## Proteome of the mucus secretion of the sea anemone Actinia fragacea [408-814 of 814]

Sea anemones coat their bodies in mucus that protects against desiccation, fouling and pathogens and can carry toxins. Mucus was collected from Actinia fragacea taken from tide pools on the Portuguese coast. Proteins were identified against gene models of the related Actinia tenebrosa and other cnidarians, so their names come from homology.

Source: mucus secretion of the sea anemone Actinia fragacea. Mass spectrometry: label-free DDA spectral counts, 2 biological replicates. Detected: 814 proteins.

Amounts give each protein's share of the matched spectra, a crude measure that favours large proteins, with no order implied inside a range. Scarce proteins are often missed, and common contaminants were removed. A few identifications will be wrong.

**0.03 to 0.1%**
Gene	Description
LOC116286305	Prefoldin subunit 3
LOC116286396	Succinate--CoA ligase
LOC116286646	Isoleucine--tRNA ligase, cytoplasmic
LOC116286817	Propionyl-CoA carboxylase beta chain, mitochondrial
LOC116286839	Zyxin
LOC116286919	RuvB-like helicase
LOC116286925	NECAP-like protein CG9132
LOC116286992	Peptidyl-prolyl cis-trans isomerase
LOC116287196	gamma-glutamylcyclotransferase
LOC116287301	Uncharacterized protein LOC116287301
LOC116287320	Trifunctional enzyme subunit beta, mitochondrial
LOC116287341	Ubiquitin carboxyl-terminal hydrolase
LOC116287348	High mobility group protein B1-like isoform X1
LOC116287402	A disintegrin and metalloproteinase with thrombospondin motifs adt-2-like
LOC116287542	Glycine--tRNA ligase
LOC116287585	4a-hydroxytetrahydrobiopterin dehydratase
LOC116287609	Uncharacterized protein LOC116287609
LOC116287643	Probable caffeoyl-CoA O-methyltransferase 1
LOC116287878	Dynein light chain
LOC116287962	phenylalanine--tRNA ligase
LOC116288024	GPI-anchored protein pfl2
LOC116288099	Rap1 GTPase-GDP dissociation stimulator 1-like isoform X1
LOC116288113	Proliferation-associated protein 2G4-like
LOC116288121	EH domain-containing protein 3-like
LOC116288165	Uncharacterized protein LOC116288165 isoform X1
LOC116288193	Collagen triple helix repeat-containing protein 1-like
LOC116288228	Inorganic pyrophosphatase
LOC116288312	Hsc70-interacting protein-like isoform X1
LOC116288369	Serine/threonine protein phosphatase 2A regulatory subunit
LOC116288405	peptidylprolyl isomerase
LOC116288423	Uncharacterized protein LOC116288423
LOC116288450	Glyoxalase 3-like
LOC116288498	Uncharacterized protein LOC116288498 isoform X1
LOC116288513	Proteasome subunit alpha type
LOC116288564	Prefoldin subunit 1-like
LOC116288606	Uncharacterized protein LOC116288606
LOC116288694	Carboxylic ester hydrolase
LOC116288756	Golgi reassembly-stacking protein 2-like
LOC116288769	protein-ribulosamine 3-kinase
LOC116288783	Microtubule-associated protein RP/EB family member 1-like
LOC116288977	Myosin regulatory light polypeptide 9-like
LOC116289405	Histone H3-like
LOC116289498	Adenosylhomocysteinase
LOC116289651	mRNA (guanine-N(7))-methyltransferase
LOC116289658	Protein-L-isoaspartate(D-aspartate) O-methyltransferase
LOC116289672	Mitogen-activated protein kinase
LOC116289673	phosphoenolpyruvate mutase
LOC116289813	15-hydroxyprostaglandin dehydrogenase
LOC116289825	15-hydroxyprostaglandin dehydrogenase
LOC116289889	Uncharacterized protein LOC116289889
LOC116289893	Uncharacterized protein LOC116289893
LOC116289909	ATP synthase subunit b
LOC116289924	Carboxypeptidase Q
LOC116289952	Glutathione reductase
LOC116290008	Uncharacterized protein LOC116290008
LOC116290072	Tyrosinase-like protein tyr-3
LOC116290092	Tumor protein D54-like isoform X1
LOC116290094	Dolichyl-diphosphooligosaccharide--protein glycosyltransferase subunit 2
LOC116290098	Uncharacterized protein LOC116290098
LOC116290375	Large ribosomal subunit protein P2
LOC116290380	T-complex protein 1 subunit zeta-like
LOC116290545	Uncharacterized protein LOC116290545
LOC116290685	40S ribosomal protein S4
LOC116290783	threonine--tRNA ligase
LOC116290839	FK506-binding protein 5-like
LOC116290923	thioredoxin-dependent peroxiredoxin
LOC116290948	cystathionine gamma-lyase
LOC116291007	CD59 glycoprotein-like
LOC116291022	Uncharacterized protein LOC116291022
LOC116291145	Uncharacterized protein LOC116291145
LOC116291164	Protein D2-like
LOC116291172	Small ribosomal subunit protein uS5
LOC116291292	Alpha-adducin-like
LOC116291302	Uridine 5'-monophosphate synthase
LOC116291333	Nuclear migration protein nudC
LOC116291593	Phosphoacetylglucosamine mutase
LOC116291854	Coadhesin-like
LOC116291996	Uncharacterized protein LOC116291996
LOC116292054	Cathepsin L1-like
LOC116292085	Probable S-adenosylmethionine-dependent methyltransferase At5g38780 isoform X1
LOC116292106	Electron transfer flavoprotein subunit beta
LOC116292256	phenylalanine 4-monooxygenase
LOC116292528	Superoxide dismutase
LOC116292589	Calnexin-like
LOC116292711	Reticulon-like protein
LOC116292782	L-rhamnose-binding lectin ELEL-1-like
LOC116292790	Acyl-CoA dehydrogenase family member 10-like
LOC116292797	calcium/calmodulin-dependent protein kinase
LOC116292830	EH domain-binding protein 1-like isoform X1
LOC116292849	Uncharacterized protein LOC116292849
LOC116293035	Kynurenine--oxoglutarate transaminase 3-like
LOC116293155	Succinate dehydrogenase [ubiquinone] flavoprotein subunit, mitochondrial
LOC116293308	Heterogeneous nuclear ribonucleoprotein D-like isoform X1
LOC116293368	Uncharacterized protein LOC116293368
LOC116293369	Uncharacterized protein LOC116293369
LOC116293416	Protein-L-isoaspartate O-methyltransferase
LOC116293512	cAMP-dependent protein kinase
LOC116293607	Glutamic acid-rich protein-like
LOC116293642	Multifunctional protein ADE2-like
LOC116293718	CSC1-like protein ERD4
LOC116293720	Coatomer subunit zeta
LOC116293802	Medium-chain specific acyl-CoA dehydrogenase, mitochondrial
LOC116293840	Protein lin-7 homolog
LOC116293847	Tetraspanin
LOC116293852	2-oxoglutarate-dependent dioxygenase htyE-like
LOC116293885	26S proteasome regulatory subunit 7
LOC116293963	Uncharacterized protein YMR196W-like isoform X1
LOC116294059	Serine/threonine-protein kinase Sgk1-like isoform X1
LOC116294151	Elongation factor 1-alpha
LOC116294251	peptidylprolyl isomerase
LOC116294308	Pyruvate dehydrogenase E1 component subunit alpha
LOC116294383	UTP--glucose-1-phosphate uridylyltransferase
LOC116294387	fumarate hydratase
LOC116294612	40S ribosomal protein S6
LOC116294813	Melanotransferrin-like
LOC116294833	Uroporphyrinogen decarboxylase
LOC116294842	ATP synthase F(1) complex subunit delta, mitochondrial
LOC116294882	Barrier-to-autointegration factor-like protein
LOC116294928	protein-tyrosine-phosphatase
LOC116295133	Uncharacterized protein LOC116295133
LOC116295166	Synaptic vesicle membrane protein VAT-1 homolog
LOC116295442	Large ribosomal subunit protein uL14
LOC116295450	Protein transport protein Sec61 subunit beta
LOC116295452	Aspartyl aminopeptidase
LOC116295461	Serine hydroxymethyltransferase
LOC116295567	40S ribosomal protein S19-like
LOC116295597	Collagen alpha-1(XII) chain-like
LOC116295665	Proteasome subunit beta
LOC116295677	small monomeric GTPase
LOC116295842	N-acetylgalactosamine kinase-like
LOC116295914	40S ribosomal protein S12
LOC116295917	Bleomycin hydrolase
LOC116295922	Eukaryotic translation initiation factor 3 subunit I
LOC116295945	Elongation factor 1-gamma
LOC116296008	Reticulocalbin-3
LOC116296384	Uncharacterized protein LOC116296384
LOC116296580	Stress-70 protein, mitochondrial-like
LOC116296610	Inositol-1-monophosphatase
LOC116296656	Uncharacterized protein LOC116296656
LOC116296690	small monomeric GTPase
LOC116296751	Caldesmon-like isoform X1
LOC116296780	small monomeric GTPase
LOC116296801	Endophilin-A3-like
LOC116296922	Delta-aminolevulinic acid dehydratase
LOC116296960	Aldose 1-epimerase
LOC116297018	Protein phosphatase 1B-like
LOC116297087	Electron transfer flavoprotein subunit alpha
LOC116297102	A disintegrin and metalloproteinase with thrombospondin motifs adt-1-like isoform X1
LOC116297103	Uncharacterized protein LOC116297103
LOC116297210	Vacuolar proton pump subunit B
LOC116297251	Large ribosomal subunit protein uL30
LOC116297271	type I protein arginine methyltransferase
LOC116297418	Large ribosomal subunit protein eL14
LOC116297454	Ras GTPase-activating-like protein IQGAP1 isoform X1
LOC116297518	Uncharacterized protein LOC116297518
LOC116297538	Dynein axonemal light chain 1
LOC116297632	Acetyltransferase component of pyruvate dehydrogenase complex
LOC116297636	S-phase kinase-associated protein 1
LOC116297776	ATP synthase subunit gamma
LOC116297861	Cytochrome c oxidase subunit 4 isoform 1, mitochondrial-like
LOC116297886	Uncharacterized protein LOC116297886
LOC116297917	Obg-like ATPase 1
LOC116297953	Metalloendopeptidase
LOC116298052	Dynamin-related protein DNM1-like
LOC116298089	Uncharacterized protein LOC116298089
LOC116298099	Prosaposin-like
LOC116298102	Ribosomal protein
LOC116298141	carbonyl reductase (NADPH)
LOC116298142	Leucine zipper transcription factor-like protein 1
LOC116298198	Twinfilin
LOC116298439	Enoyl-CoA hydratase, mitochondrial
LOC116298467	Isochorismatase domain-containing protein 1-like
LOC116298505	UV excision repair protein RAD23
LOC116298737	Calcium/calmodulin-dependent protein kinase type 1D-like
LOC116298855	Metalloendopeptidase
LOC116298878	ADP-ribosylhydrolase ARH1
LOC116298900	Uncharacterized protein LOC116298900
LOC116299044	RNA-binding motif protein, X chromosome-like
LOC116299072	Heat shock factor-binding protein 1
LOC116299159	S-methyl-5'-thioadenosine phosphorylase
LOC116299225	Proteasome subunit beta
LOC116299279	Fructose-1,6-bisphosphatase isozyme 2
LOC116299297	Epsin-2-like
LOC116299325	Protein enabled homolog isoform X1
LOC116299393	Serine/threonine-protein phosphatase
LOC116299501	Prostaglandin E synthase 3-like
LOC116299513	V-type proton ATPase subunit F-like
LOC116299518	THO complex subunit 4-like
LOC116299569	Aspartate--tRNA ligase, cytoplasmic
LOC116299581	Mammalian ependymin-related protein 1-like
LOC116299610	Ficolin-2-like
LOC116299613	Dihydropteridine reductase
LOC116299620	Deleted in malignant brain tumors 1 protein-like
LOC116299811	non-specific serine/threonine protein kinase
LOC116299823	Counting factor 60-like
LOC116299855	Polyhomeotic-like protein 2
LOC116299878	Tropomodulin-1-like
LOC116300045	non-specific serine/threonine protein kinase
LOC116300054	Calmodulin-like
LOC116300145	Prohibitin
LOC116300149	Phenylalanine--tRNA ligase beta subunit
LOC116300153	Protein mono-ADP-ribosyltransferase PARP12-like
LOC116300180	Sorting nexin-30-like
LOC116300284	Large ribosomal subunit protein uL6
LOC116300304	Profilin
LOC116300389	Charged multivesicular body protein 4b-like
LOC116300404	alanine transaminase
LOC116300486	Uncharacterized protein LOC116300486
LOC116300524	Collagen alpha-1(XII) chain-like
LOC116300556	Tyrosine-protein kinase
LOC116300557	Proteasome subunit alpha type
LOC116300634	Collagen alpha-1(XII) chain-like
LOC116300701	Small ribosomal subunit protein uS13
LOC116300703	Valine--tRNA ligase
LOC116300906	Ras-related protein Rab-8A-like
LOC116301139	Methyltransferase-like protein 27
LOC116301202	Uncharacterized protein LOC116301202
LOC116301326	Deleted in malignant brain tumors 1 protein-like isoform X1
LOC116301462	Calcium homeostasis modulator protein 5-like
LOC116301665	E3 ubiquitin-protein ligase TRIM71-like
LOC116301726	RNA-binding protein Nova-1-like isoform X1
LOC116301733	Hypoxanthine phosphoribosyltransferase
LOC116301742	Extended synaptotagmin-2-A-like isoform X1
LOC116301744	ZP domain-containing protein-like
LOC116301747	ZP domain-containing protein-like isoform X1
LOC116301758	Eukaryotic translation initiation factor 3 subunit F
LOC116301760	Large ribosomal subunit protein eL22
LOC116301825	Asparagine synthetase [glutamine-hydrolyzing]
LOC116301964	Alpha-centractin
LOC116301984	HIV Tat-specific factor 1-like
LOC116302051	Spermatogenesis-associated protein 20-like
LOC116302086	Uncharacterized protein LOC116302086
LOC116302120	GFP-like non-fluorescent chromoprotein FP595
LOC116302216	Glutamate dehydrogenase
LOC116302321	15-oxoprostaglandin 13-reductase
LOC116302337	thioredoxin-dependent peroxiredoxin
LOC116302340	tRNA wybutosine-synthesizing protein 5-like
LOC116302483	Major antigen-like
LOC116302596	Calponin-1-like
LOC116302708	5'-nucleotidase
LOC116302789	Uncharacterized protein LOC116302789
LOC116302796	Caprin-1-like
LOC116302839	Chymotrypsinogen A-like
LOC116302933	Small ubiquitin-related modifier
LOC116302944	Coiled-coil domain-containing protein CG32809-like isoform X1
LOC116303204	Uncharacterized protein LOC116303204
LOC116303256	Succinate dehydrogenase [ubiquinone] iron-sulfur subunit, mitochondrial
LOC116303270	Pyruvate dehydrogenase E1 component subunit beta
LOC116303291	Sorting nexin-5-like
LOC116303334	Switch-associated protein 70-like
LOC116303415	Ras-related C3 botulinum toxin substrate 1
LOC116303493	26S proteasome regulatory subunit 6B
LOC116303499	Actin-related protein 2/3 complex subunit 5
LOC116303606	Uncharacterized skeletal organic matrix protein 5-like
LOC116303695	Uncharacterized protein LOC116303695
LOC116303766	Ras-related protein Rab-14
LOC116303842	peptidylprolyl isomerase
LOC116303995	RNA helicase
LOC116304035	Eukaryotic translation initiation factor 3 subunit M
LOC116304091	Universal stress protein A-like protein
LOC116304096	Uncharacterized protein LOC116304096
LOC116304116	Trifunctional enzyme subunit alpha, mitochondrial
LOC116304153	Cytosolic 5'-nucleotidase 1A-like isoform X1
LOC116304231	T-complex protein 11-like protein 1
LOC116304352	alpha-amylase
LOC116304388	Inosine-uridine preferring nucleoside hydrolase-like
LOC116304391	Titin-like
LOC116304635	dihydroxy-acid dehydratase
LOC116304666	Protein phosphatase 1 regulatory subunit 7-like
LOC116304669	Bifunctional purine biosynthesis protein ATIC
LOC116304731	Programmed cell death protein 5
LOC116304746	Nuclear transport factor 2
LOC116304817	dCMP deaminase
LOC116304912	Arsenite methyltransferase
LOC116304999	LOW QUALITY PROTEIN: uncharacterized protein LOC116304999
LOC116305119	40S ribosomal protein S8
LOC116305190	NPC intracellular cholesterol transporter 2-like
LOC116305218	Cystathionine beta-synthase
LOC116305274	Uncharacterized protein LOC116305274
LOC116305393	cAMP-dependent protein kinase type II regulatory subunit
LOC116305411	Translocon-associated protein subunit alpha
LOC116305451	Proteasome subunit alpha type
LOC116305465	Ras-like GTP-binding protein RHO
LOC116305663	Calmodulin-like
LOC116305713	Cathepsin L1-like
LOC116305783	Metalloendopeptidase
LOC116305785	non-specific serine/threonine protein kinase
LOC116305864	Uncharacterized protein LOC116305864
LOC116305876	Cellular nucleic acid-binding protein-like
LOC116305892	von Willebrand factor A domain-containing protein 7-like
LOC116305919	Hemicentin-1-like
LOC116305965	Aconitate hydratase, mitochondrial
LOC116306054	TOM1-like protein 2 isoform X1
LOC116306084	Myosin-2 essential light chain-like
LOC116306131	Methylmalonyl-CoA epimerase, mitochondrial
LOC116306146	Peroxiredoxin-5
LOC116306260	Dipeptidyl peptidase 3
LOC116306307	Uncharacterized protein LOC116306307
LOC116306322	Myosin light chain 3, skeletal muscle isoform-like
LOC116306378	Branched-chain-amino-acid aminotransferase
LOC116306407	Uncharacterized protein LOC116306407
LOC116306444	Vacuolar protein sorting-associated protein 35
LOC116306451	Uncharacterized protein LOC116306451
LOC116306705	small monomeric GTPase
LOC116306782	D-3-phosphoglycerate dehydrogenase
LOC116306798	Unconventional myosin-VI-like isoform X1
LOC116306804	Tropomyosin-1-like
LOC116306819	Apoptosis inhibitor 5-like
LOC116306822	Small ribosomal subunit protein uS9
LOC116306842	glutathione transferase
LOC116306843	glutathione transferase
LOC116306860	Uncharacterized protein LOC116306860
LOC116306884	Histone H2A
LOC116306920	Protein kinase C and casein kinase substrate in neurons protein 2-like
LOC116307094	Glucosamine-6-phosphate isomerase
LOC116307150	methionine adenosyltransferase
LOC116307235	Malate synthase
LOC116307355	Tropomyosin-1-like
LOC116307442	Tetraspanin
LOC116307479	Actin-related protein 2/3 complex subunit 3
LOC116307610	Uncharacterized protein LOC116307610
LOC116307759	Snake venom metalloproteinase H4-like
LOC116307767	Isocitrate dehydrogenase
LOC116307807	Dual serine/threonine and tyrosine protein kinase
LOC116307867	Vacuolar protein sorting-associated protein 26B-like
LOC116307930	Uncharacterized methyltransferase C25B8.09-like
LOC116308103	Protein/nucleic acid deglycase DJ-1-like
LOC116308110	Ribose-phosphate pyrophosphokinase 4-like
LOC116308248	Complement C3-like isoform X1
LOC116308318	Interleukin enhancer-binding factor 2 homolog
LOC116308411	Riboflavin-binding protein-like
LOC116308432	CUB and sushi domain-containing protein 3-like
LOC116308487	Serine/threonine-protein phosphatase
LOC116308551	Amine oxidase
LOC116308554	Amine oxidase
LOC116308597	Large ribosomal subunit protein uL11
LOC116308625	Adapter molecule crk-like
LOC116308642	D-erythrulose reductase-like
LOC116308716	Uncharacterized protein LOC116308716
LOC116308764	Lysosomal alpha-glucosidase-like
LOC116308765	procollagen-proline 3-dioxygenase
LOC116308865	Glutamic acid-rich protein-like
LOC116308911	thiopurine S-methyltransferase
LOC116308978	Glutaredoxin-3-like
LOC116308988	Arginine kinase-like
LOC116309041	Glutamate carboxypeptidase 2-like
LOC116309065	Calmodulin-like isoform X1

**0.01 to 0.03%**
Gene name	Name
LOC116286251	NAD(P)H-hydrate epimerase
LOC116286447	Cytochrome c oxidase subunit 5A, mitochondrial
LOC116286470	Lysosomal aspartic protease-like
LOC116286507	Large ribosomal subunit protein eL30
LOC116286612	Acid ceramidase
LOC116286842	Uncharacterized protein LOC116286842
LOC116286949	dCMP deaminase
LOC116288847	L-dopachrome isomerase
LOC116289090	Prefoldin subunit 5-like isoform X1
LOC116289535	Uncharacterized protein LOC116289535
LOC116289644	Ubiquitin carboxyl-terminal hydrolase
LOC116289858	Tauropine dehydrogenase-like
LOC116289897	cGMP-dependent protein kinase
LOC116290565	Uncharacterized protein LOC116290565
LOC116290634	Dolichyl-diphosphooligosaccharide--protein glycosyltransferase subunit 1
LOC116290636	Septin
LOC116290823	non-specific serine/threonine protein kinase
LOC116292312	Peptidyl-prolyl cis-trans isomerase
LOC116292712	Tubulin-folding cofactor B-like
LOC116292775	Vitelline membrane outer layer protein 1-like isoform X1
LOC116293094	Aminoacyl tRNA synthase complex-interacting multifunctional protein 1-like
LOC116293579	Tyrosine-protein kinase
LOC116294208	FERM domain-containing protein 5-like
LOC116294561	GDP-mannose 4,6 dehydratase
LOC116294609	Homer protein homolog 2-like isoform X1
LOC116294627	Heterogeneous nuclear ribonucleoprotein K-like
LOC116295444	Catenin beta-like
LOC116295565	26S proteasome non-ATPase regulatory subunit 1
LOC116295621	Microtubule-associated protein Jupiter
LOC116295640	T-complex protein 1 subunit epsilon
LOC116295668	Uncharacterized protein LOC116295668
LOC116296075	Ubiquitin-fold modifier 1
LOC116296877	Ran-specific GTPase-activating protein-like
LOC116297541	Uncharacterized protein LOC116297541
LOC116298194	glutamine--fructose-6-phosphate transaminase (isomerizing)
LOC116298272	Actin-related protein 5-like
LOC116298313	Progranulin-like
LOC116298391	V-type proton ATPase subunit C
LOC116298444	Alpha-soluble NSF attachment protein-like
LOC116299663	Uncharacterized protein LOC116299663
LOC116300691	Alanine--tRNA ligase
LOC116300823	Uncharacterized protein LOC116300823
LOC116301113	Alanine--glyoxylate aminotransferase
LOC116301145	Dynactin subunit 2-B-like
LOC116301420	Uncharacterized protein LOC116301420
LOC116301802	26S proteasome regulatory subunit 6A-B
LOC116303479	Serpin B6-like
LOC116304172	Mechanosensory protein 2-like
LOC116304264	NHP2-like protein 1
LOC116304721	Peptidase M20 domain-containing protein 2
LOC116305138	Succinate--CoA ligase
LOC116305171	NAD(P) transhydrogenase, mitochondrial
LOC116305227	Uncharacterized protein LOC116305227
LOC116305687	Uncharacterized protein LOC116305687
LOC116306002	Glycerol-3-phosphate dehydrogenase
LOC116307086	Argininosuccinate synthase
LOC116307677	Uncharacterized protein LOC116307677
LOC116307866	UDP-N-acetylglucosamine diphosphorylase
LOC116308956	Probable inactive 1-aminocyclopropane-1-carboxylate synthase-like protein 2
LOC116308957	Fermitin family homolog 2-like